prpD (2-methylcitrate dehydratase), Mycobacterium tuberculosis

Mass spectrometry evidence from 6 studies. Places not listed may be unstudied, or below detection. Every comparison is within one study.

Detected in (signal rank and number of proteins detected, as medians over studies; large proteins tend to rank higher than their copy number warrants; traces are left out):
* cultured cells — no. 720 of 2500 (5 studies, 510 to 1300)

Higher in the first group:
* DETA/NO (20 h) vs untreated, in Mycobacterium tuberculosis H37Rv cultured in Middlebrook 7H9 broth: 2.8x (n=3)
* acid stress pH 4.5 vs pH 6.5, in cell lysate of Mycobacterium tuberculosis clinical isolate S169 cultures: 4.3x (n=3)